**LIMD1 – LIM domain-containing protein 1, Gallus gallus**

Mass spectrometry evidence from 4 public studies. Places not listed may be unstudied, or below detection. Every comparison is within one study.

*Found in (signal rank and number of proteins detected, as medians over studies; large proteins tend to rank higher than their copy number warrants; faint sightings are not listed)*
DT40 cells	rank 2600 of 4100 (1 study)
midbrain	rank 3100 of 5800 (1 study)
bursa of Fabricius (Gallus gallus with Reticuloendotheliosis virus)	rank 3500 of 5600 (1 study)
chondrogenic micromass culture	rank 3700 of 5900 (1 study)

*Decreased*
day 15 vs day 1 of chondrogenic culture [chondrogenic micromass cultures from chicken embryonic limb bud chondroprogenitor cells]: quantified only in Day 1 (n=3)
day 6 vs day 1 of chondrogenic culture [chondrogenic micromass cultures from chicken embryonic limb bud chondroprogenitor cells]: quantified only in Day 1 (n=3)